**Homo sapiens SQRDL (HCG2001986, isoform CRA_a)**

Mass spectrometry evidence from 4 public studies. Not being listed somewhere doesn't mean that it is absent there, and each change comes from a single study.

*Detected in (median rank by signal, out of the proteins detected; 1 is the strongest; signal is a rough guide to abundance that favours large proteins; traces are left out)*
gingiva	rank 490 of 1400 (1 study)
LM2 cells	rank 2300 of 7400 (1 study)

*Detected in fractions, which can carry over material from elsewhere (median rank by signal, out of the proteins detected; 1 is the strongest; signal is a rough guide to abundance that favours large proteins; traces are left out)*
HCT116 cells, membranes	rank 550 of 2400 (1 study)

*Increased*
pancreatic cells differentiated in vitro from human embryonic stem cell line HUES8; day 59 duct-like organoids vs day 13 pancreatic progenitors: 7× (n=3)